== P06344 – H-2 class II histocompatibility antigen, A-U beta chain in Mus musculus ==

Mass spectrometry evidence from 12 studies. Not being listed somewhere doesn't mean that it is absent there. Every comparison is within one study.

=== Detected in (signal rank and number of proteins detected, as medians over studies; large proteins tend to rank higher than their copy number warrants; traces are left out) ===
* thymus: #140 of 8000 (1 study)
* intestinal smooth muscle: #210 of 960 (1 study)
* intestinal villus: #370 of 1000 (1 study)
* small intestine epithelium: #860 of 4900 (1 study)
* intestinal crypt (Paneth cell-enriched): #510 of 1000 (1 study)
* femur: #2900 of 6200 (1 study)
* sublingual gland: #2300 of 3900 (1 study)
* forearm bone: #3000 of 6400 (1 study)
* calvaria: #2700 of 4600 (1 study)
* pelvis: #3200 of 6100 (1 study)
* pancreas: #3800 of 7900 (1 study)
* liver: #4100 of 8600 (3 studies, 2800 to 4300)
* podocytes: #4300 of 7400 (1 study)
* kidney: #6900 of 11000 (1 study)

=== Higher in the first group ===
* 4 weeks vs 1 week of age, in kidney of C57BL/6J mice: 3.2-fold (n=10)
* CDAHFD vs regular chow, in liver of mice: 2.1-fold (n=6)
* cerulein-induced acute pancreatitis vs sham, in pancreas of mice: 2.6-fold (n=6)
* 4 weeks vs 1 week of age, in spleen of C57BL/6J mice: 6.2-fold (n=10)